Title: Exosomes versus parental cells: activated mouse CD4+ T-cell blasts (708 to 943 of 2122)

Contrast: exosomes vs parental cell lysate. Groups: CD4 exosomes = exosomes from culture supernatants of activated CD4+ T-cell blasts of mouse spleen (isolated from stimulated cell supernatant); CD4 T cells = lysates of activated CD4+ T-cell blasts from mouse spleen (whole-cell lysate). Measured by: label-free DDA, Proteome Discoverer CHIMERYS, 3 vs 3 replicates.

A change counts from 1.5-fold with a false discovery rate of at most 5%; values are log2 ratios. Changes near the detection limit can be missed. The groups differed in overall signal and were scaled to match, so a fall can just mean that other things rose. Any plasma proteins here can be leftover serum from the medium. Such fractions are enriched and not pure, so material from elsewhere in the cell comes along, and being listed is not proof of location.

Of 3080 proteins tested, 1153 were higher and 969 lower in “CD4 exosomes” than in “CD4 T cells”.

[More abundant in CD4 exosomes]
Sodium/potassium-transporting ATPase subunit beta-3 (Atp1b3) [P97370]: +4.4; Cordon-bleu protein-like 1 (Cobll1) [Q3UMF0]: +4.4; Chloride intracellular channel protein 1 (Clic1) [Q9Z1Q5]: +4.4; Raftlin (Rftn1) [Q6A0D4]: +4.3; Serine/threonine-protein kinase A-Raf (Araf) [P04627]: +4.3; Serine/threonine-protein kinase 10 (Stk10) [O55098]: +4.3; CKLF-like MARVEL transmembrane domain-containing protein 6 (Cmtm6) [Q9CZ69]: +4.3; Membrane-associated phosphatidylinositol transfer protein 1 (Pitpnm1) [O35954]: +4.3; Mixed lineage kinase domain-like protein (Mlkl) [Q9D2Y4]: +4.3; Integrin beta-1-binding protein 1 (Itgb1bp1) [O35671]: +4.3; Annexin A11 (Anxa11) [P97384]: +4.3; GPI-anchor transamidase component GPAA1 (Gpaa1) [Q9WTK3]: +4.3; Acyl-protein thioesterase 2 (Lypla2) [Q9WTL7]: +4.3; Copine-3 (Cpne3) [Q8BT60]: +4.3; Vesicle transport through interaction with t-SNAREs homolog 1B (Vti1b) [O88384]: +4.3; Plasma membrane calcium-transporting ATPase 1 (Atp2b1) [G5E829]: +4.3; E3 ubiquitin-protein ligase MYCBP2 (Mycbp2) [Q7TPH6]: +4.3; Serine/threonine-protein kinase VRK3 (Vrk3) [Q8K3G5]: +4.2; E3 ubiquitin-protein ligase CBL-B (Cblb) [Q3TTA7]: +4.2; Transforming protein RhoA (Rhoa) [Q9QUI0]: +4.2; Interferon alpha/beta receptor 2 (Ifnar2) [O35664]: +4.2; Granzyme B(G,H) (Gzmb) [P04187]: +4.2; Programmed cell death 1 ligand 1 (Cd274) [Q9EP73]: +4.2; Activated CDC42 kinase 1 (Tnk2) [O54967]: +4.2; Rho-associated protein kinase 2 (Rock2) [P70336]: +4.2; Interferon-inducible GTPase 1 (Iigp1) [Q9QZ85]: +4.2; Neurogenic locus notch homolog protein 1 (Notch1) [Q01705]: +4.2; Scavenger receptor class B member 1 (Scarb1) [Q61009]: +4.2; Guanine nucleotide-binding protein subunit alpha-11 (Gna11) [P21278]: +4.2.
Annexin A7 (Anxa7) [Q07076]: +4.2; Ribosomal protein S6 kinase alpha-3 (Rps6ka3) [P18654]: +4.2; Syntaxin-12 (Stx12) [Q9ER00]: +4.1; E3 ubiquitin-protein ligase TRAF7 (Traf7) [Q922B6]: +4.1; Serine/threonine-protein kinase WNK1 (Wnk1) [P83741]: +4.1; Guanine nucleotide-binding protein G(i) subunit alpha-2 (Gnai2) [P08752]: +4.1; Proline-serine-threonine phosphatase-interacting protein 1 (Pstpip1) [P97814]: +4.1; B- and T-lymphocyte attenuator (Btla) [Q7TSA3]: +4.1; Dystonin (Dst) [Q91ZU6]: +4.1; Cell surface hyaluronidase (Cemip2) [Q5FWI3]: +4.1; CD81 antigen (Cd81) [P35762]: +4.1; U4/U6 small nuclear ribonucleoprotein Prp4 (Prpf4) [Q9DAW6]: +4.1; Pituitary tumor-transforming gene 1 protein-interacting protein (Pttg1ip) [Q8R143]: +4.1; Extended synaptotagmin-2 (Esyt2) [Q3TZZ7]: +4.1; Transient receptor potential cation channel subfamily V member 2 (Trpv2) [Q9WTR1]: +4.1; Caspase recruitment domain-containing protein 11 (Card11) [Q8CIS0]: +4.1; High affinity copper uptake protein 1 (Slc31a1) [Q8K211]: +4.1; Integrin alpha-V (Itgav) [P43406]: +4.1; Intersectin-2 (Itsn2) [Q9Z0R6]: +4.1; ADP-ribosylation factor 5 (Arf5) [P84084]: +4.1; Phosphatidylinositol 4-kinase alpha (Pi4ka) [E9Q3L2]: +4.0; Arylsulfatase B (Arsb) [P50429]: +4.0; Multidrug resistance-associated protein 1 (Abcc1) [O35379]: +4.0; 2-aminoethanethiol dioxygenase (Ado) [Q6PDY2]: +4.0; Adenylosuccinate synthetase isozyme 2 (Adss2) [P46664]: +4.0; 3-beta-hydroxysteroid-Delta(8),Delta(7)-isomerase (Ebp) [P70245]: +4.0; Disintegrin and metalloproteinase domain-containing protein 10 (Adam10) [O35598]: +4.0; Formin-like protein 3 (Fmnl3) [Q6ZPF4]: +4.0; 5'-nucleotidase (Nt5e) [Q61503]: +4.0.
tRNA N6-adenosine threonylcarbamoyltransferase (Osgep) [Q8BWU5]: +4.0; 1-phosphatidylinositol 4,5-bisphosphate phosphodiesterase gamma-2 (Plcg2) [Q8CIH5]: +4.0; G protein-regulated inducer of neurite outgrowth 3 (Gprin3) [Q8BWS5]: +4.0; Neutral amino acid transporter B(0) (Slc1a5) [P51912]: +4.0; Low-density lipoprotein receptor (Ldlr) [P35951]: +3.9; Carabin (Tbc1d10c) [Q8C9V1]: +3.9; Interleukin-1 receptor accessory protein (Il1rap) [Q61730]: +3.9; MLV-related proviral Env polyprotein (P10404): +3.9; Transducin-like enhancer protein 3 (Tle3) [Q08122]: +3.9; Beta-2-syntrophin (Sntb2) [Q61235]: +3.9; Guanylate-binding protein 5 (Gbp5) [Q8CFB4]: +3.9; Protein kinase C and casein kinase substrate in neurons protein 2 (Pacsin2) [Q9WVE8]: +3.9; Active breakpoint cluster region-related protein (Abr) [Q5SSL4]: +3.9; Sorcin (Sri) [Q6P069]: +3.8; G protein-coupled receptor kinase 6 (Grk6) [O70293]: +3.8; Thy-1 membrane glycoprotein (Thy1) [P01831]: +3.8; Ephrin type-B receptor 2 (Ephb2) [P54763]: +3.8; Calpain-5 (Capn5) [O08688]: +3.8; OX-2 membrane glycoprotein (Cd200) [O54901]: +3.8; T-cell surface glycoprotein CD5 (Cd5) [P13379]: +3.8; Solute carrier family 2, facilitated glucose transporter member 3 (Slc2a3) [P32037]: +3.8; Protein S100-A11 (S100a11) [P50543]: +3.8; Cation-dependent mannose-6-phosphate receptor (M6pr) [P24668]: +3.8; Beta-1,4 N-acetylgalactosaminyltransferase 1 (B4galnt1) [Q09200]: +3.8; Multifunctional procollagen lysine hydroxylase and glycosyltransferase LH3 (Plod3) [Q9R0E1]: +3.8; Vesicle-associated membrane protein 8 (Vamp8) [O70404]: +3.8; Integrin alpha-4 (Itga4) [Q00651]: +3.8; Interferon-induced transmembrane protein 2 (Ifitm2) [Q99J93]: +3.8; Golgi apparatus protein 1 (Glg1) [Q61543]: +3.7.
Guanine nucleotide-binding protein subunit alpha-13 (Gna13) [P27601]: +3.7; MIT domain-containing protein 1 (Mitd1) [Q8VDV8]: +3.7; Actin-binding protein WASF2 (Wasf2) [Q8BH43]: +3.7; Synaptotagmin-like protein 2 (Sytl2) [Q99N50]: +3.7; Polypeptide N-acetylgalactosaminyltransferase 2 (Galnt2) [Q6PB93]: +3.7; Ras-related protein Rab-1B (Rab1b) [Q9D1G1]: +3.7; Band 4.1-like protein 2 (Epb41l2) [O70318]: +3.7; Serine/arginine repetitive matrix protein 1 (Srrm1) [Q52KI8]: +3.7; RNA-binding protein 45 (Rbm45) [Q8BHN5]: +3.7; Leukocyte surface antigen CD47 (Cd47) [Q61735]: +3.7; Taperin (Tprn) [A2AI08]: +3.7; Ubiquitin-conjugating enzyme E2 D2 (Ube2d2) [P62838]: +3.6; Polyubiquitin-C (Ubc) [P0CG50]: +3.6; Guanine nucleotide-binding protein G(I)/G(S)/G(T) subunit beta-1 (Gnb1) [P62874]: +3.6; Polypeptide N-acetylgalactosaminyltransferase 1 (Galnt1) [O08912]: +3.6; Axin interactor, dorsalization-associated protein (Aida) [Q8C4Q6]: +3.6; Vesicle-associated membrane protein-associated protein B (Vapb) [Q9QY76]: +3.6; Armadillo repeat-containing protein 8 (Armc8) [Q9DBR3]: +3.6; Tyrosine-protein kinase Fyn (Fyn) [P39688]: +3.6; Glycogen synthase kinase-3 beta (Gsk3b) [Q9WV60]: +3.6; ADP-ribosyl cyclase/cyclic ADP-ribose hydrolase 1 (Cd38) [P56528]: +3.6; NEDD4-like E3 ubiquitin-protein ligase WWP2 (Wwp2) [Q9DBH0]: +3.6; T-cell surface glycoprotein CD3 epsilon chain (Cd3e) [P22646]: +3.6; Calcium homeostasis modulator protein 6 (Calhm6) [Q8C9E8]: +3.5; Alpha/beta hydrolase domain-containing protein 17A (Abhd17a) [Q99JW1]: +3.5; Carboxypeptidase M (Cpm) [Q80V42]: +3.5; Ras-related protein Rab-8A (Rab8a) [P55258]: +3.5; Sodium/potassium-transporting ATPase subunit beta-1 (Atp1b1) [P14094]: +3.5; Src-like-adapter 2 (Sla2) [Q8R4L0]: +3.5.
Interleukin-10 receptor subunit beta (Il10rb) [Q61190]: +3.5; DNA polymerase delta subunit 2 (Pold2) [O35654]: +3.5.

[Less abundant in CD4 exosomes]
Serine/threonine-protein kinase 38-like (Stk38l) [Q7TSE6]: -3.6; SAM and SH3 domain-containing protein 3 (Sash3) [Q8K352]: -3.5; CST complex subunit STN1 (Stn1) [Q8K2X3]: -3.5; Sp110 nuclear body protein (Sp110) [Q8BVK9]: -3.5; High mobility group protein B2 (Hmgb2) [P30681]: -3.5; Cleavage stimulation factor subunit 2 (Cstf2) [Q8BIQ5]: -3.5; Pseudouridylate synthase 7 homolog (Pus7) [Q91VU7]: -3.5; Beta-catenin-like protein 1 (Ctnnbl1) [Q9CWL8]: -3.5; Transformer-2 protein homolog alpha (Tra2a) [Q6PFR5]: -3.5; ATP-dependent 6-phosphofructokinase, liver type (Pfkl) [P12382]: -3.5; Carnosine N-methyltransferase (Carnmt1) [Q80UY1]: -3.5; Leucine-rich repeat-containing protein 59 (Lrrc59) [Q922Q8]: -3.5; Pinin (Pnn) [O35691]: -3.5; ATP synthase F(1) complex subunit gamma, mitochondrial (Atp5f1c) [Q91VR2]: -3.5; Transcription initiation factor TFIID subunit 6 (Taf6) [Q62311]: -3.5; Large ribosomal subunit protein uL6 (Rpl9) [P51410]: -3.5; Supervillin (Svil) [Q8K4L3]: -3.5; Protein phosphatase 1F (Ppm1f) [Q8CGA0]: -3.5; SWI/SNF-related matrix-associated actin-dependent regulator of chromatin subfamily E member 1 (Smarce1) [O54941]: -3.5; U8 snoRNA-decapping enzyme (Nudt16) [Q6P3D0]: -3.5; Large ribosomal subunit protein eL22 (Rpl22) [P67984]: -3.5; Probable phospholipid-transporting ATPase IIB (Atp9b) [P98195]: -3.5; Target of EGR1 protein 1 (Toe1) [Q9D2E2]: -3.5; Proteasome assembly chaperone 2 (Psmg2) [Q9EST4]: -3.4; Proteasome subunit beta type-8 (Psmb8) [P28063]: -3.4; DNA replication licensing factor MCM7 (Mcm7) [Q61881]: -3.4; Interferon regulatory factor 2-binding protein 2 (Irf2bp2) [E9Q1P8]: -3.4; 6-phosphogluconolactonase (Pgls) [Q9CQ60]: -3.4; Tubulin beta-4B chain (Tubb4b) [P68372]: -3.4.
Exosome complex exonuclease RRP44 (Dis3) [Q9CSH3]: -3.4; Purine nucleoside phosphorylase (Pnp) [P23492]: -3.4; Deoxyhypusine hydroxylase (Dohh) [Q99LN9]: -3.4; DNA repair nuclease/redox regulator APEX1 (Apex1) [P28352]: -3.4; Integrator complex subunit 13 (IntS13) [Q8QZV7]: -3.4; Acylglycerol kinase, mitochondrial (Agk) [Q9ESW4]: -3.4; Sorting nexin-27 (Snx27) [Q3UHD6]: -3.4; Cyclin-dependent kinase 9 (Cdk9) [Q99J95]: -3.4; Ribonuclease H2 subunit B (Rnaseh2b) [Q80ZV0]: -3.3; La-related protein 4 (Larp4) [Q8BWW4]: -3.3; Translin (Tsn) [Q62348]: -3.3; Importin subunit alpha-5 (Kpna1) [Q60960]: -3.3; ATPase family AAA domain-containing protein 3A (Atad3a) [Q925I1]: -3.3; Pyruvate carboxylase, mitochondrial (Pc) [Q05920]: -3.3; ADP-ribosylation factor-like protein 2 (Arl2) [Q9D0J4]: -3.3; Activating signal cointegrator 1 complex subunit 2 (Ascc2) [Q91WR3]: -3.3; Parafibromin (Cdc73) [Q8JZM7]: -3.3; Mini-chromosome maintenance complex-binding protein (Mcmbp) [Q8R3C0]: -3.3; Deoxyuridine 5'-triphosphate nucleotidohydrolase (Dut) [Q9CQ43]: -3.3; Ubiquitin-like protein 4A (Ubl4a) [P21126]: -3.3; Transcription elongation regulator 1 (Tcerg1) [Q8CGF7]: -3.3; STE20/SPS1-related proline-alanine-rich protein kinase (Stk39) [Q9Z1W9]: -3.2; Eukaryotic translation initiation factor 3 subunit G (Eif3g) [Q9Z1D1]: -3.2; Reticulon-3 (Rtn3) [Q9ES97]: -3.2; Eukaryotic translation initiation factor 4E (Eif4e) [P63073]: -3.2; Tubulin alpha-4A chain (Tuba4a) [P68368]: -3.2; Kelch domain-containing protein 4 (Klhdc4) [Q921I2]: -3.2; Protein mono-ADP-ribosyltransferase PARP14 (Parp14) [Q2EMV9]: -3.2; 14 kDa phosphohistidine phosphatase (Phpt1) [Q9DAK9]: -3.2.
Kinetochore-associated protein 1 (Kntc1) [Q8C3Y4]: -3.2; Testis-expressed protein 10 (Tex10) [Q3URQ0]: -3.2; Tumor protein D54 (Tpd52l2) [Q9CYZ2]: -3.2; WASH complex subunit 4 (Washc4) [Q3UMB9]: -3.2; 28S rRNA (cytosine-C(5))-methyltransferase (Nop2) [Q922K7]: -3.2; Activator of basal transcription 1 (Abt1) [Q9QYL7]: -3.1; [Pyruvate dehydrogenase (acetyl-transferring)] kinase isozyme 3, mitochondrial (Pdk3) [Q922H2]: -3.1; Pre-mRNA 3'-end-processing factor FIP1 (Fip1l1) [Q9D824]: -3.1; Mannose-1-phosphate guanylyltransferase catalytic subunit beta (Gmppb) [Q8BTZ7]: -3.1; ADP-ribosylation factor-like protein 1 (Arl1) [P61211]: -3.1; U3 small nucleolar RNA-associated protein 14 homolog A (Utp14a) [Q640M1]: -3.1; Tubulin-specific chaperone E (Tbce) [Q8CIV8]: -3.1; GDP-L-fucose synthase (Gfus) [P23591]: -3.1; Nuclear pore complex protein Nup88 (Nup88) [Q8CEC0]: -3.1; WD repeat-containing protein 46 (Wdr46) [Q9Z0H1]: -3.1; Protein LZIC (Lzic) [Q8K3C3]: -3.1; V-type proton ATPase subunit H (Atp6v1h) [Q8BVE3]: -3.1; CLIP-associating protein 1 (Clasp1) [Q80TV8]: -3.1; Mitochondrial inner membrane m-AAA protease component AFG3L2 (Afg3l2) [Q8JZQ2]: -3.1; U3 small nucleolar RNA-interacting protein 2 (Rrp9) [Q91WM3]: -3.1; Serine/threonine-protein phosphatase 6 regulatory subunit 3 (Ppp6r3) [Q922D4]: -3.1; Proteasome assembly chaperone 1 (Psmg1) [Q9JK23]: -3.1; Small ribosomal subunit protein eS12 (Rps12) [P63323]: -3.1; Histone H2A.Z (H2az1) [P0C0S6]: -3.0; Transmembrane protein 14C (Tmem14c) [Q9CQN6]: -3.0; THO complex subunit 2 (Thoc2) [B1AZI6]: -3.0; THO complex subunit 3 (Thoc3) [Q8VE80]: -3.0; Heat shock protein 75 kDa, mitochondrial (Trap1) [Q9CQN1]: -3.0; Histone-binding protein RBBP4 (Rbbp4) [Q60972]: -3.0.
Kinesin-like protein KIF2C (Kif2c) [Q922S8]: -3.0; Succinate dehydrogenase [ubiquinone] flavoprotein subunit, mitochondrial (Sdha) [Q8K2B3]: -3.0; Apoptosis inhibitor 5 (Api5) [O35841]: -3.0; Exportin-T (Xpot) [Q9CRT8]: -3.0; Probable ATP-dependent RNA helicase DDX56 (Ddx56) [Q9D0R4]: -3.0; S-adenosylmethionine synthase isoform type-2 (Mat2a) [Q3THS6]: -2.9; Ubiquitin-like modifier-activating enzyme 5 (Uba5) [Q8VE47]: -2.9; Polyribonucleotide nucleotidyltransferase 1, mitochondrial (Pnpt1) [Q8K1R3]: -2.9; Lariat debranching enzyme (Dbr1) [Q923B1]: -2.9; Acetoacetyl-CoA synthetase (Aacs) [Q9D2R0]: -2.9; Proteasome activator complex subunit 3 (Psme3) [P61290]: -2.9; Phosphatidylinositol 3,4,5-trisphosphate-dependent Rac exchanger 1 protein (Prex1) [Q69ZK0]: -2.9; Probable ATP-dependent RNA helicase DDX5 (Ddx5) [Q61656]: -2.9; Heat shock protein 105 kDa (Hsph1) [Q61699]: -2.9; Rho guanine nucleotide exchange factor 6 (Arhgef6) [Q8K4I3]: -2.9; CTP synthase 2 (Ctps2) [P70303]: -2.9; Costars family protein ABRACL (Abracl) [Q4KML4]: -2.9; Thymocyte nuclear protein 1 (Thyn1) [Q91YJ3]: -2.9; Heterogeneous nuclear ribonucleoprotein A/B (Hnrnpab) [Q99020]: -2.9; Nuclear transcription factor Y subunit gamma (Nfyc) [P70353]: -2.9; Kelch repeat and BTB domain-containing protein 11 (Kbtbd11) [Q8BNW9]: -2.9; Protein SON (Son) [Q9QX47]: -2.9; Enoyl-CoA delta isomerase 1, mitochondrial (Eci1) [P42125]: -2.9; Protein SET (Set) [Q9EQU5]: -2.9; 2'-5'-oligoadenylate synthase 3 (Oas3) [Q8VI93]: -2.9; Ubiquinone biosynthesis monooxygenase COQ6, mitochondrial (Coq6) [Q8R1S0]: -2.8; WD repeat-containing protein 76 (Wdr76) [A6PWY4]: -2.8; Citrate synthase, mitochondrial (Cs) [Q9CZU6]: -2.8; Acylamino-acid-releasing enzyme (Apeh) [Q8R146]: -2.8.
Myc box-dependent-interacting protein 1 (Bin1) [O08539]: -2.8; S-methyl-5'-thioadenosine phosphorylase (Mtap) [Q9CQ65]: -2.8.